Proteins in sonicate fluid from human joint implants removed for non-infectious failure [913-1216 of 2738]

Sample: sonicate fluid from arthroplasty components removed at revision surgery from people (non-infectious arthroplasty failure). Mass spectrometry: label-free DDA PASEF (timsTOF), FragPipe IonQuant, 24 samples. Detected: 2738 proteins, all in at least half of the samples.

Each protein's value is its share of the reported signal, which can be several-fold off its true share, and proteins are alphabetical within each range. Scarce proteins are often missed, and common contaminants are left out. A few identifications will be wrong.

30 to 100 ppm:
ABHD14B; ABI3BP; ACAA1; ACP1; ACTBL2; ACTC1; ADD2; ADH1B; ADK.
ADSL; AGPS; AIFM1; ALDH4A1; ALOX5; ANG; ANXA3; AP2S1; APEH.
APOBR; APOM; AQP1; ARF4; ARL8B; ATP5F1D; ATP5MF; ATP6V1C1; ATP6V1D.
BLTP2; BMP1; BPI; BZW1; C1QBP; CACYBP; CAMP; CAV1; CBX3.
CCDC47; CCL18; CCN5; CD59; CD74; CDC5L; CHMP4B; CLTA; CNN2.
COPS3; CORO7; COX6B1; CPN2; CPT2; CPVL; CSRP1; CTSK; CYBA.
CYC1; DBI; DCTN1; DDAH2; DDB1; DDT; DDX1; DDX5; DEK.
DHRS7; DHX15; DNAJB11; DNAJC13; DPP3; DYNLL1; ECPAS; EFEMP2; EFHD2.
EFTUD2; EIF3D; EIF3E; EIF3M; EIF4A3; EIF5; ELOC; EMILIN2; F13B.
F5; FASN; FBL; FCN3; FETUB; FHL1; FKBP10; FKBP15; FLOT2.
FUS; GATD3B; GCA; GCLC; GDI1; GET3; GLG1; GLIPR2; GM2A.
GNAI3; GNAS; GOT1; GRB2; GRN; GSPT1; GUSB; H1-10; H1-3.
HCK; HCLS1; HEBP1; HINT1; HK2; HLA-DQB1; HNMT; HNRNPAB; HNRNPF.
HPRT1; HYDIN; IARS1; IARS2; IGHA2; IGKV1-17; IGKV1D-33; IGLV1-51; IGLV3-19.
INF2; IPO5; ITGA5; ITGAV; KCNAB2; KTN1; LAMA4; LAMP2; LARS1.
LCN2; LGALS3BP; LGALS9; LRRFIP1; LUC7L2; M6PR; MAN1A1; MAP2K1; MARCKS.
MARCO; MESD; MFAP5; MGAT1; MGLL; MGST1; MIF; MLEC; MOGS.
MRC1; MTDH; MYO1D; NAA15; NAMPT; NCKAP1L; NCLN; NDUFA13; NDUFA9.
NDUFS1; NID2; NIPSNAP3A; NME1; NOMO1; NOP58; NSFL1C; NUMA1; NUTF2.
OMD; OSTF1; OTUB1; PC; PCBP2; PCOLCE2; PDHA1; PGLS; PGM2.
PGRMC1; PGRMC2; PHPT1; PICALM; PIP4K2A; PITHD1; PLA2G2A; PLBD1; PLOD2.
PLOD3; POR; PPA2; PPP1R7; PRKACA; PRKAR2A; PROC; PRPF8; PSMB5.
PSMB6; PSMC5; PSMC6; PSMD1; PSMD12; PSMD13; PSMD5; PTGES3; PTMS.
PURA; PYGB; RAB1A; RAB6A; RAB8A; RAP2B; RARS1; RBBP4; RCC2.
RCN1; RCN3; RECQL; REEP5; RHAG; RHCE; RPL19; RPL24; RPL27A.
RPL31; RPL34; RPL35; RPL35A; RPL38; RPS15; RPS26; RPS27; RPS29.
RPS6KA3; RRAS; RTCB; RUVBL1; RUVBL2; SACM1L; SAR1A; SARS1; SCAMP2.
SCARB2; SCCPDH; SEC61A1; SERBP1; SF3B1; SF3B3; SGPL1; SLC16A3; SLC25A13.
SNCA; SNRNP200; SNRPD2; SNRPD3; SNX1; SNX3; SNX5; SNX6; SOD3.
SPP2; SRI; SRPRB; SRSF1; SRSF3; SSB; STAT1; STT3B; STX7.
STXBP2; SULT1A1; SULT1A3; SUMO2; SYK; TBCA; TBL2; TECR; THBS3.
TIMP2; TIMP3; TMED7; TMEM14C; TMEM33; TMOD1; TMPO; TMX1; TNS1.
TPD52L2; TPM2; TPR; TPSAB1; TRA2B; TRIM28; TXNRD1; U2AF2; UBE2N.
UBE2V1; UQCR10; UQCRB; VAMP3; VPS4B; ZMPSTE24; ZYX.